Proteins co-purifying with HA-tagged CPOX from human HEK293 cells, compared with mock pull-downs

Coproporphyrinogen-III oxidase (CPOX) is the heme biosynthesis enzyme that converts coproporphyrinogen III to protoporphyrinogen IX, and it sits in the mitochondrial intermembrane space. HA-tagged CPOX was expressed in human HEK293 cells and recovered with anti-HA beads, and the captured proteins were compared with the same pull-down from mock cells that carry no tagged bait. The study asks how the intermembrane-space sulfhydryl oxidase ALR (GFER), known for its role in the disulfide relay that folds imported proteins, connects to heme biosynthesis.

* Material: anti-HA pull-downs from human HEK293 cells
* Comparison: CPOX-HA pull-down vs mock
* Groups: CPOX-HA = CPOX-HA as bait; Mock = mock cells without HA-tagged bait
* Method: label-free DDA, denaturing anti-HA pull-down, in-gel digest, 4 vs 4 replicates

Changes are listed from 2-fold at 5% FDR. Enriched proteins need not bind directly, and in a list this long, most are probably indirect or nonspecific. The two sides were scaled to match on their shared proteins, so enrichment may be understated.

Of 1552 proteins tested, 151 were enriched.

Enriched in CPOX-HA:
Oxygen-dependent coproporphyrinogen-III oxidase, mitochondrial (CPOX): 57×, q=0.01; Structural maintenance of chromosomes protein 4 (SMC4): 22×, q=0.0005; Non-selective voltage-gated ion channel VDAC2 (VDAC2): 18×, q=5e-06; HCLS1-associated protein X-1 (HAX1): 14×, q=5e-06; Protein fantom (RPGRIP1L): 11×, q=5e-06; Glycogen debranching enzyme (AGL): 9.4×, q=0.001; Adenine phosphoribosyltransferase (APRT): 7.3×, q=0.0003; Protein flightless-1 homolog (FLII): 6.6×, q=0.007; Oxaloacetate tautomerase FAHD1, mitochondrial (FAHD1): 6.3×, q=0.0002; Eukaryotic translation initiation factor 3 subunit A (EIF3A): 5.4×, q=0.001; NAD(P)H-hydrate epimerase (NAXE): 5×, q=0.007; Clathrin heavy chain 1 (CLTC): 4.8×, q=1e-05; Mitochondrial carrier homolog 2 (MTCH2): 4.7×, q=0.0005; 2-hydroxyacyl-CoA lyase 2 (ILVBL): 4.3×, q=0.05; Dehydrogenase/reductase SDR family member 7 (DHRS7): 4.1×, q=0.002; Non-selective voltage-gated ion channel VDAC1 (VDAC1): 4.1×, q=0.001; DNA repair protein RAD50 (RAD50): 3.9×, q=0.02; Alpha-aminoadipic semialdehyde dehydrogenase (ALDH7A1): 3.6×, q=0.02; Protein SCO2 homolog, mitochondrial (SCO2): 3.6×, q=0.0002; Glutaminase kidney isoform, mitochondrial (GLS): 3.5×, q=0.006; Nucleobindin-2 (NUCB2): 3.2×, q=0.002; Elongation factor 1-delta (EEF1D): 3.2×, q=0.006; 3-hydroxyisobutyryl-CoA hydrolase, mitochondrial (HIBCH): 3.2×, q=0.007; Insulin-degrading enzyme (IDE): 3.1×, q=0.03; Mitochondrial import receptor subunit TOM70 (TOMM70): 3.1×, q=0.01; MYND-type zinc finger-containing chromatin reader ZMYND8 (ZMYND8): 3.1×, q=4e-05; Non-selective voltage-gated ion channel VDAC3 (VDAC3): 3.1×, q=0.0003; Mitochondrial intermediate peptidase (MIPEP): 3×, q=0.009; Enoyl-CoA hydratase, mitochondrial (ECHS1): 3×, q=0.003; DNA mismatch repair protein Msh6 (MSH6): 3×, q=0.003.
Zinc finger MYM-type protein 2 (ZMYM2): 2.9×, q=0.02; ATPase family AAA domain-containing protein 3B (ATAD3B): 2.8×, q=0.0009; THO complex subunit 2 (THOC2): 2.8×, q=0.0007; Isoleucine--tRNA ligase, cytoplasmic (IARS1): 2.7×, q=0.02; NADH dehydrogenase [ubiquinone] 1 alpha subcomplex subunit 8 (NDUFA8): 2.7×, q=0.0008; 26S proteasome regulatory subunit 10B (PSMC6): 2.7×, q=0.003; Ribosome-releasing factor 2, mitochondrial (GFM2): 2.6×, q=0.003; Calcineurin B homologous protein 1 (CHP1): 2.6×, q=0.001; Protein S100-A9 (S100A9): 2.6×, q=0.01; Zinc finger protein 592 (ZNF592): 2.6×, q=0.001; Destrin (DSTN): 2.6×, q=0.05; Protein ecdysoneless homolog (ECD): 2.6×, q=0.005; Transportin-1 (TNPO1): 2.6×, q=0.005; Small ubiquitin-related modifier 2 (SUMO2/SUMO4/SUMO3): 2.4×, q=0.01; Bifunctional glutamate/proline--tRNA ligase (EPRS1): 2.4×, q=0.001; NADH-ubiquinone oxidoreductase 75 kDa subunit, mitochondrial (NDUFS1): 2.4×, q=0.001; Adenosylhomocysteinase (AHCY): 2.3×, q=0.03; Neutral amino acid transporter B(0) (SLC1A5): 2.3×, q=0.006; NADH dehydrogenase [ubiquinone] 1 beta subcomplex subunit 10 (NDUFB10): 2.3×, q=0.01; Rho-associated protein kinase 1 (ROCK1): 2.3×, q=0.02; tRNA (adenine(58)-N(1))-methyltransferase catalytic subunit TRMT61A (TRMT61A): 2.3×, q=0.02; Presequence protease, mitochondrial (PITRM1): 2.2×, q=0.001; Actin-related protein 2/3 complex subunit 1A (ARPC1A): 2.2×, q=0.05; Electron transfer flavoprotein subunit alpha, mitochondrial (ETFA): 2.2×, q=0.002; Nucleobindin-1 (NUCB1): 2.2×, q=0.001; Zinc finger protein 687 (ZNF687): 2.2×, q=0.004; DNA (cytosine-5)-methyltransferase 1 (DNMT1): 2.2×, q=0.003; Eukaryotic translation initiation factor 6 (EIF6): 2.2×, q=0.03; Lys-63-specific deubiquitinase BRCC36 (BRCC3): 2.2×, q=0.02; Mitochondrial-processing peptidase subunit beta (PMPCB): 2.2×, q=0.0003.
PAT complex subunit CCDC47 (CCDC47): 2.2×, q=0.003; Protein transport protein Sec24B (SEC24B): 2.2×, q=0.03; Transitional endoplasmic reticulum ATPase (VCP): 2.1×, q=0.02; Protein RER1 (RER1): 2.1×, q=0.001; Alpha-enolase (ENO1): 2.1×, q=0.01; Activity-dependent neuroprotector homeobox protein (ADNP): 2.1×, q=0.006; Tubulin--tyrosine ligase-like protein 12 (TTLL12): 2.1×, q=0.02; Glutamate dehydrogenase 1, mitochondrial (GLUD1/GLUD2): 2.1×, q=0.0004; Replication termination factor 2 (RTF2): 2.1×, q=0.002; Large ribosomal subunit protein uL16m (MRPL16): 2.1×, q=0.002; Guanine nucleotide-binding protein G(I)/G(S)/G(T) subunit beta-1 (GNB1): 2×, q=0.007; La-related protein 4 (LARP4): 2×, q=0.006; X-ray repair cross-complementing protein 6 (XRCC6): 2×, q=0.0008; Nondiscriminating glutamyl-tRNA synthetase EARS2, mitochondrial (EARS2): 2×, q=0.006; Guanine nucleotide-binding protein G(i) subunit alpha-3 (GNAI3): 2×, q=0.02; Zinc finger CCCH domain-containing protein 18 (ZC3H18): 2×, q=0.02; TRPM8 channel-associated factor 1 (TCAF1): 2×, q=0.006; Prohibitin-2 (PHB2): 2×, q=0.0004; Centrosomal protein of 97 kDa (CEP97): 2×, q=0.02; Small ubiquitin-related modifier 1 (SUMO1/SUMO1P1): 2×, q=0.02; Periodic tryptophan protein 1 homolog (PWP1): 2×, q=0.003.

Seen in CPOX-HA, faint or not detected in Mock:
Cytochrome c oxidase assembly factor 7 (COA7): 4/4 replicates; Inorganic pyrophosphatase (PPA1): 4/4 replicates; FAD-linked sulfhydryl oxidase ALR (GFER): 4/4 replicates; Superkiller complex protein 2 (SKIC2): 4/4 replicates; BRCA2-interacting transcriptional repressor EMSY (EMSY): 4/4 replicates; Gem-associated protein 5 (GEMIN5): 4/4 replicates; Clustered mitochondria protein homolog (CLUH): 4/4 replicates; Rho-associated protein kinase 2 (ROCK2): 4/4 replicates; Uridine-cytidine kinase-like 1 (UCKL1): 4/4 replicates; Eukaryotic translation initiation factor 5B (EIF5B): 4/4 replicates; Protein odr-4 homolog (ODR4): 4/4 replicates; Superkiller complex protein 8 (SKIC8): 4/4 replicates; Unconventional myosin-Vc (MYO5C): 4/4 replicates; Mitochondrial disaggregase (CLPB): 4/4 replicates; F-box-like/WD repeat-containing protein TBL1XR1 (TBL1XR1/TBL1Y/TBL1X): 4/4 replicates; Neutral alpha-glucosidase AB (GANAB): 4/4 replicates.
RNA helicase aquarius (AQR): 4/4 replicates; Uveal autoantigen with coiled-coil domains and ankyrin repeats (UACA): 4/4 replicates; 3-hydroxyacyl-CoA dehydrogenase type-2 (HSD17B10): 4/4 replicates; Mitochondrial-processing peptidase subunit alpha (PMPCA): 4/4 replicates; Complex I assembly factor TIMMDC1, mitochondrial (TIMMDC1): 4/4 replicates; Microtubule-associated protein 1S (MAP1S): 4/4 replicates; Fructose-bisphosphate aldolase A (ALDOA): 4/4 replicates; L-2-hydroxyglutarate dehydrogenase, mitochondrial (L2HGDH): 4/4 replicates; Enhancer of mRNA-decapping protein 4 (EDC4): 4/4 replicates; DDB1- and CUL4-associated factor 1 (DCAF1): 4/4 replicates; Calcium uptake protein 2, mitochondrial (MICU2): 4/4 replicates; NADPH:adrenodoxin oxidoreductase, mitochondrial (FDXR): 4/4 replicates; 5-cytosine rRNA methyltransferase NSUN4 (NSUN4): 4/4 replicates; GTPase KRas (KRAS/HRAS/NRAS): 4/4 replicates; Wings apart-like protein homolog (WAPL): 4/4 replicates; Mitochondrial import inner membrane translocase subunit Tim21 (TIMM21): 4/4 replicates.
5'-nucleotidase domain-containing protein 2 (NT5DC2): 4/4 replicates; Histidine--tRNA ligase, cytoplasmic (HARS1/HARS2): 4/4 replicates; E3 ubiquitin-protein ligase Itchy homolog (ITCH): 4/4 replicates; Nuclear pore complex protein Nup160 (NUP160): 4/4 replicates; Myeloid leukemia factor 2 (MLF2): 4/4 replicates; Eukaryotic translation initiation factor 3 subunit E (EIF3E): 4/4 replicates; Fanconi anemia group J protein (BRIP1): 4/4 replicates; Prolyl 3-hydroxylase OGFOD1 (OGFOD1): 4/4 replicates; Bifunctional 3'-5' exonuclease/ATP-dependent helicase WRN (WRN): 4/4 replicates; Vigilin (HDLBP): 4/4 replicates; Band 4.1-like protein 3 (EPB41L3): 4/4 replicates; WASH complex subunit 4 (WASHC4): 4/4 replicates; Transcription termination factor 2 (TTF2): 4/4 replicates; E3 ubiquitin-protein transferase MAEA (MAEA): 4/4 replicates; Peroxisomal membrane protein 11B (PEX11B): 4/4 replicates; Galectin-7 (LGALS7): 4/4 replicates.
Inhibitor of growth protein 5 (ING5): 4/4 replicates; Nucleoporin NUP188 (NUP188): 4/4 replicates; Pogo transposable element with ZNF domain (POGZ): 4/4 replicates; Ribosome-binding protein 1 (RRBP1): 4/4 replicates; DNA polymerase alpha catalytic subunit (POLA1): 4/4 replicates; Vacuolar protein sorting-associated protein 18 homolog (VPS18): 4/4 replicates; Mitochondrial thiamine pyrophosphate carrier (SLC25A19): 4/4 replicates; Tropomyosin alpha-4 chain (TPM4/TPM3): 4/4 replicates; Condensin complex subunit 1 (NCAPD2): 4/4 replicates; ELKS/Rab6-interacting/CAST family member 1 (ERC1): 4/4 replicates; Serine beta-lactamase-like protein LACTB, mitochondrial (LACTB): 4/4 replicates; Acidic leucine-rich nuclear phosphoprotein 32 family member A (ANP32A/ANP32CP): 4/4 replicates; Alanyl-tRNA editing protein Aarsd1 (AARSD1): 4/4 replicates; Ubiquitin carboxyl-terminal hydrolase 11 (USP11): 4/4 replicates; Pseudouridylate synthase RPUSD2 (RPUSD2): 4/4 replicates; Zinc finger protein 358 (ZNF358): 4/4 replicates.
Tyrosine-protein kinase SYK (SYK): 4/4 replicates; Kinectin (KTN1): 4/4 replicates; Fanconi anemia group I protein (FANCI): 4/4 replicates; Zinc finger CCCH domain-containing protein 7B (ZC3H7B): 4/4 replicates; Mitochondrial tRNA methylthiotransferase CDK5RAP1 (CDK5RAP1): 4/4 replicates; Cullin-2 (CUL2): 4/4 replicates.

The bait tops the list, and ALR (GFER) was detected only in the CPOX pull-downs. Several outer-membrane proteins (VDAC1-3, TOMM70, MTCH2) and intermembrane-space assembly factors (SCO2, COA7) are also enriched. Mitochondrial proteins as a class run slightly higher with the bait, so some of these may be co-purifying membrane fragments rather than direct partners, and nuclear or cytosolic hits such as SMC4 or EIF3A are more likely background binders.